Bacillus subtilis ydhE (Uncharacterized UDP-glucosyltransferase YdhE)

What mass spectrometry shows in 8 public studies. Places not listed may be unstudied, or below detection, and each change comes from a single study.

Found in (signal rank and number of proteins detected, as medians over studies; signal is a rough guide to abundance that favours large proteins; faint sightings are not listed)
• pellicle biofilm  #800 of 2500 (1 study)
• spores and germinating cells  #620 of 1500 (1 study)
• cultured cells  #770 of 1700 (4 studies, 660 to 860)
• spores  #850 of 1500 (2 studies, 820 to 880)

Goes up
• transition phase vs late exponential phase, wild type, in Bacillus subtilis 168 cells grown in LB: 2.6-fold (n=4)